Title: Dnpep Aspartyl aminopeptidase, Rattus norvegicus

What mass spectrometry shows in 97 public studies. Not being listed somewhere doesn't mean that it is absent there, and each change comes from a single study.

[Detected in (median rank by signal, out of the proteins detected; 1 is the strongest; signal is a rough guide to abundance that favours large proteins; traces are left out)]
spermatids — #66 of 4200 (1 study)
spermatocytes — #74 of 4300 (1 study)
testis — #190 of 4400 (2 studies, 91 to 280)
Sertoli cells — #240 of 4400 (1 study)
intestinal fluid — #92 of 480 (1 study)
lung — #390 of 7600 (2 studies, 370 to 420)
left ventricle — #380 of 5400 (1 study)
liver microtissues — #160 of 880 (1 study)
oligodendrocyte precursor cells — #330 of 3400 (1 study)
cultured neuronal cells — #470 of 6300 (1 study)
right ventricle — #440 of 5300 (1 study)
right atrium — #480 of 5700 (1 study)
cortical neurons — #370 of 3300 (2 studies, 260 to 470)
left atrium — #500 of 5600 (1 study)
thymus — #430 of 3800 (1 study)
kidney — #580 of 6200 (4 studies, 440 to 820)
heart primordium — #670 of 7200 (1 study)
submandibular gland — #540 of 4700 (1 study)
skeletal muscle — #500 of 3400 (1 study)
INS-1E cells — #700 of 6300 (2 studies, 580 to 820)
astrocytes — #540 of 3700 (1 study)
cardiac fibroblasts — #480 of 2800 (1 study)
primitive heart tube — #760 of 7100 (1 study)
colon — #400 of 1800 (1 study)
trigeminal ganglion — #660 of 4800 (1 study)
cardiomyocyte-neuron co-culture — #470 of 2500 (1 study)
cardiomyocytes — #610 of 4000 (3 studies, 340 to 850)
heart — #550 of 3200 (10 studies, middle half 410 to 730)
ovary — #490 of 2400 (1 study)
NR8383 cells — #810 of 6000 (1 study)
heart left ventricle — #620 of 3300 (5 studies, 440 to 780)
cerebrospinal fluid — #360 of 990 (1 study)
kidney tubules — #920 of 5900 (1 study)
bronchoalveolar lavage fluid — #400 of 1100 (1 study)
PC12 cells — #750 of 3700 (2 studies, 660 to 840)
ependymal cells — #440 of 1100 (1 study)
plantaris muscle — #460 of 1100 (1 study)
glomerulus — #1100 of 6200 (1 study)
medial amygdala — #970 of 4500 (1 study)
brain — #840 of 3300 (5 studies, 470 to 1300)
cochlea — #660 of 2000 (1 study)
prostate — #910 of 3900 (1 study)
hippocampus — #1000 of 4400 (9 studies, middle half 820 to 1100)
nucleus accumbens — #1200 of 5900 (2 studies, 1000 to 1400)
frontal cortex — #1200 of 5800 (2 studies, 540 to 1800)
liver — #940 of 3600 (8 studies, middle half 740 to 1100)
neocortex — #900 of 3300 (1 study)
neurointermediate lobe of pituitary — #1500 of 7400 (2 studies, 1100 to 1800)
INS-1 cells — #1200 of 5000 (1 study)
spinal dorsal horn — #770 of 1700 (1 study)
urine — #840 of 1900 (1 study)
atrial cardiomyocytes — #1300 of 4400 (1 study)
bone marrow mesenchymal stromal cells — #1700 of 7300 (1 study)
RCS cells — #1200 of 3400 (1 study)
spinal cord — #1700 of 6700 (2 studies, 1200 to 2100)
medial prefrontal cortex — #1400 of 4500 (1 study)
cerebellum molecular layer — #1500 of 5100 (1 study)
visual cortex — #1000 of 1900 (1 study)
cerebellar white matter — #1700 of 4900 (1 study)
primary hepatocytes — #1100 of 2200 (1 study)
cerebral cortex — #1900 of 3900 (1 study)
R28 cells — #2400 of 4200 (1 study)

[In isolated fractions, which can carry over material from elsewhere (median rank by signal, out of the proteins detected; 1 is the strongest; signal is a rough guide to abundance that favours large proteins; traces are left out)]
liver, microsomes — #290 of 5400 (1 study)
brain, synaptic vesicles — #240 of 3200 (1 study)
cultured neuronal cells, culture medium — #280 of 2900 (1 study)
INS-1E cells, cytoplasm — #580 of 6800 (1 study)
neonatal ventricular myocytes, culture medium — #180 of 620 (1 study)
outer renal cortex, depleted of abundant proteins — #340 of 1500 (1 study)
juxtamedullary renal cortex, depleted of abundant proteins — #350 of 1500 (1 study)
hippocampus, synaptoneurosomes — #830 of 3800 (1 study)
striatum, membranes — #660 of 2400 (1 study)
L6 myoblasts, membranes — #1400 of 6200 (1 study)
frontal cortex, synaptosomes — #2000 of 6700 (1 study)

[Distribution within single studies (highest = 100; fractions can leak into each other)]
testis 100, kidney 33, lung 24, skeletal muscle 21
testis 100, kidney 36, liver 22, brain 22
microvascular fragment spheroids 100, angiotumoroids 73, tumor cell spheroids 45
fractions of INS-1E cells: cytoplasm 100, whole 71, nucleus 4, membranes 3

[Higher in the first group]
angiotumoroids of primary rat breast tumor cells co-cultured with adipose-derived microvascular fragments in low-attachment culture vs spheroids of primary rat breast tumor cells grown in low-attachment culture; angiotumoroid (tumor cells plus microvascular fragments) vs tumor cell spheroid: 1.6-fold (n=4)

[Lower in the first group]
colonic epithelial cells isolated from male Wistar Munich rats; bile acid diet (1% w/w, 10 days) vs control diet: 1.4-fold (n=5)

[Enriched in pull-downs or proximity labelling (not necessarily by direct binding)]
streptavidin pull-downs from adult rat cardiomyocytes expressing Cavβ2b-V5-APEX2, treated with biotin-phenol; biotinylated (+H2O2) vs non-activated (-H2O2) Cavβ2b-APEX2 pull-down: quantified only in with H2O2 (n=3)

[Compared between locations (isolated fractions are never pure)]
Rattus norvegicus brain; synaptic vesicle fraction vs synaptosome fraction: 1.8-fold lower (n=3)
Rattus norvegicus; cardiac fibroblasts vs cardiomyocytes: 1.6-fold lower (n=3)
Rattus norvegicus INS-1E cells; membrane fraction vs total lysate: 28-fold lower (n=3)
Rattus norvegicus INS-1E cells; nucleus vs total lysate: 17-fold lower (n=3)
heart tissue of rats; left atrium vs left ventricle: 1.8-fold lower (n=3)
Rattus norvegicus; testis vs kidney: 3.1-fold higher (n=4)
Rattus norvegicus; testis vs liver: 3.5-fold higher (n=3)